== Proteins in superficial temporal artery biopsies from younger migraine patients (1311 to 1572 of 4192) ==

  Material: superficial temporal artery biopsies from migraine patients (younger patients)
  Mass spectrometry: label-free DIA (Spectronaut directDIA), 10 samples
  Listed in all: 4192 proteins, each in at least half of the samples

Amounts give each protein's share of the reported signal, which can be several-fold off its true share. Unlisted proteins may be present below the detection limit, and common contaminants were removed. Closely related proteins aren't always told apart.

CAPG: 39 ppm; ANTXR1: 39 ppm; KIF5C: 39 ppm; NDUFA12: 39 ppm; AGO2: 39 ppm; PLOD1: 39 ppm; CFL1: 39 ppm; XPO7: 39 ppm; TAPBP: 38 ppm; SPCS2: 38 ppm; ECHDC1: 38 ppm; PDK1: 38 ppm; AGL: 38 ppm; UTRN: 38 ppm; NCKAP1L: 38 ppm; IDH3G: 38 ppm; COQ8A: 38 ppm; NCS1: 38 ppm; CSRP2: 38 ppm; DCAF1: 38 ppm; PIGT: 38 ppm; MAPRE1: 38 ppm; TMED5: 38 ppm; HLA-DPB1: 38 ppm; GAA: 38 ppm; ANXA3: 38 ppm; MMAA: 38 ppm.
MRPS34: 38 ppm; MMGT1: 38 ppm; MRPL45: 38 ppm; SRP9: 38 ppm; MRPS6: 38 ppm; CPE: 37 ppm; COL5A1: 37 ppm; NUDC: 37 ppm; HBG2: 37 ppm; MARCKS: 37 ppm; ENPP6: 37 ppm; MRPS27: 37 ppm; USO1: 37 ppm; CSNK1A1: 37 ppm; CRISPLD2: 37 ppm; FASN: 37 ppm; SEC62: 37 ppm; TSG101: 37 ppm; BPI: 37 ppm; RPS8: 37 ppm; CHST14: 37 ppm; SELENOT: 37 ppm; WARS2: 37 ppm; SURF4: 37 ppm; RDH5: 37 ppm; HSPA12B: 37 ppm; TMEM167A: 37 ppm.
PAFAH1B3: 37 ppm; SDK1: 37 ppm; ACP2: 37 ppm; VASP: 37 ppm; AP3B1: 37 ppm; FECH: 37 ppm; MRPL43: 36 ppm; FABP3: 36 ppm; TGOLN2: 36 ppm; FBLN5: 36 ppm; POMGNT2: 36 ppm; NSFL1C: 36 ppm; COL15A1: 36 ppm; RPLP0: 36 ppm; SARS2: 36 ppm; AARS1: 36 ppm; ITGA2: 36 ppm; EXOC7: 36 ppm; RDH14: 36 ppm; NT5C: 36 ppm; EIF5A: 36 ppm; KNG1: 36 ppm; HNRNPU: 36 ppm; SCP2: 36 ppm; DNAJC5: 36 ppm; TOMM5: 36 ppm; MRPS7: 36 ppm.
ARHGAP17: 36 ppm; PLCD1: 36 ppm; CLPP: 36 ppm; ICAM1: 36 ppm; EFEMP1: 36 ppm; VTI1B: 36 ppm; NSDHL: 35 ppm; HNRNPK: 35 ppm; UGDH: 35 ppm; HUWE1: 35 ppm; NCLN: 35 ppm; ORM1: 35 ppm; PCBD2: 35 ppm; MFF: 35 ppm; CARS2: 35 ppm; SYNGR3: 35 ppm; EFEMP2: 35 ppm; MRPS16: 35 ppm; ENPP4: 35 ppm; PTPRJ: 35 ppm; NAXD: 35 ppm; NUDT19: 35 ppm; FKBP1A: 35 ppm; TUBB1: 35 ppm; TUBB4A: 35 ppm; LYRM4: 35 ppm; ERLEC1: 35 ppm.
MRPS28: 35 ppm; ACAA1: 35 ppm; FTL: 35 ppm; SCARA5: 35 ppm; PRPSAP2: 35 ppm; AARS2: 34 ppm; NCEH1: 34 ppm; ADPRS: 34 ppm; MRPL1: 34 ppm; ACO1: 34 ppm; CD81: 34 ppm; SLC44A1: 34 ppm; ATP2A3: 34 ppm; NCL: 34 ppm; CLTA: 34 ppm; TIMM13: 34 ppm; CLPTM1: 34 ppm; ARHGAP10: 34 ppm; SAR1A: 34 ppm; SPPL2A: 34 ppm; ARPC5L: 34 ppm; MGP: 34 ppm; FXN: 34 ppm; NDUFB2: 34 ppm; SEC23A: 34 ppm; EIF3E: 34 ppm; PC: 34 ppm.
EIF2S1: 34 ppm; PSMD14: 34 ppm; CADPS: 33 ppm; BPNT2: 33 ppm; MME: 33 ppm; FCGRT: 33 ppm; RFTN1: 33 ppm; BCAP31: 33 ppm; GPX7: 33 ppm; CD109: 33 ppm; MNDA: 33 ppm; TM7SF2: 33 ppm; PSME2: 33 ppm; NUCB2: 33 ppm; MRPL17: 33 ppm; MRPL41: 33 ppm; LYPLA1: 33 ppm; MRPL50: 33 ppm; RPL30: 33 ppm; ACOT7: 33 ppm; CA3: 33 ppm; RHOG: 33 ppm; RPS20: 33 ppm; FAM180B: 33 ppm; L3MBTL3: 33 ppm; MRPL20: 33 ppm; 40S ribosomal protein S15a (H3BN98): 33 ppm.
TMEM205: 33 ppm; C6orf120: 33 ppm; APP: 33 ppm; HP1BP3: 33 ppm; BNIP1: 33 ppm; ADIPOQ: 32 ppm; TMEM68: 32 ppm; IGSF8: 32 ppm; MRPL53: 32 ppm; EXOG: 32 ppm; PEF1: 32 ppm; ARF6: 32 ppm; PRKAA1: 32 ppm; FBXO7: 32 ppm; CKMT2: 32 ppm; HAGH: 32 ppm; MICU3: 32 ppm; NDUFA11: 32 ppm; MGST1: 32 ppm; CAPN5: 32 ppm; OTUB1: 32 ppm; PSMD5: 32 ppm; BLMH: 32 ppm; LRPAP1: 32 ppm; DAP3: 32 ppm; HINT3: 32 ppm; RAP1A: 32 ppm.
C1QBP: 32 ppm; ACHE: 32 ppm; AGT: 32 ppm; CLPB: 32 ppm; ARL3: 32 ppm; IDH3B: 32 ppm; PALS2: 32 ppm; CHID1: 31 ppm; RAB3C: 31 ppm; TARS1: 31 ppm; TNFSF12: 31 ppm; NME4: 31 ppm; TRAM1: 31 ppm; HNRNPD: 31 ppm; RPL24: 31 ppm; PPP1CB: 31 ppm; CCT7: 31 ppm; EMILIN2: 31 ppm; SURF1: 31 ppm; DCUN1D1: 31 ppm; AOX1: 31 ppm; FARP1: 31 ppm; FSCN1: 31 ppm; PGLS: 31 ppm; MAIP1: 31 ppm; GBE1: 31 ppm; NENF: 31 ppm.
DYNC1LI2: 31 ppm; ACOT13: 31 ppm; STAB1: 31 ppm; PSMB7: 31 ppm; MRPL9: 31 ppm; POGLUT1: 31 ppm; SNX5: 31 ppm; FKBP14: 31 ppm; COLEC12: 30 ppm; NDRG1: 30 ppm; KGD4: 30 ppm; COL4A1: 30 ppm; RUSF1: 30 ppm; NSF: 30 ppm; MRC1: 30 ppm; PSMD13: 30 ppm; TMEM160: 30 ppm; MECR: 30 ppm; RO60: 30 ppm; PRKG1: 30 ppm; PSMB5: 30 ppm; EGFR: 30 ppm; UBE2L3: 30 ppm; SNX2: 30 ppm; CLPTM1L: 30 ppm; AHSG: 30 ppm; HS2ST1: 30 ppm.
AIDA: 30 ppm; IGKC: 30 ppm; DCTN2: 30 ppm; RASA3: 30 ppm; ARSA: 30 ppm; MRPL16: 30 ppm; TMEM87A: 30 ppm; M6PR: 30 ppm; AGPS: 30 ppm; BDH2: 30 ppm; ESD: 30 ppm; ACAN: 30 ppm; ZYX: 30 ppm; PSMF1: 30 ppm; UBR4: 30 ppm; MRPS10: 30 ppm; SNRPB/SNRPN: 30 ppm; IPO7: 30 ppm; PSMA4: 29 ppm.